## Chlorocebus sabaeus A0A0D9RQG6 Argininosuccinate synthase

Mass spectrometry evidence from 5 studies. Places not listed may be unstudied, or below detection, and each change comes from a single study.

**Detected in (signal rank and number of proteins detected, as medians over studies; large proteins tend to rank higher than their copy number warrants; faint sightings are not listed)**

- Vero E6 cells: no. 890 of 5100 (2 studies, 690 to 1100)
- Vero E6 cells (Chlorocebus sabaeus with Severe acute respiratory syndrome coronavirus 2): no. 920 of 4300 (4 studies, 780 to 1100)
- COS-7 cells: no. 1300 of 7900 (1 study)